# Danio rerio dpysl4 – Dihydropyrimidinase-like 4 [A0A0R4IYX8]

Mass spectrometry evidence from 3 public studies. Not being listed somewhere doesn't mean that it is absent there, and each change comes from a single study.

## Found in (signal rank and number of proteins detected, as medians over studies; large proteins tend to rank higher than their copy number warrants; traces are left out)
• telencephalon | no. 150 of 700 (1 study)
• tectum and habenula | no. 170 of 720 (1 study)
• medulla oblongata | no. 230 of 580 (1 study)
• embryo | no. 990 of 7700 (1 study)
• eye | no. 620 of 2700 (1 study)

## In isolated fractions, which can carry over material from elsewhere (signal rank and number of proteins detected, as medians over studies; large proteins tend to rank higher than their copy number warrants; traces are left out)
• retina photoreceptors, outer segments | no. 260 of 1000 (1 study)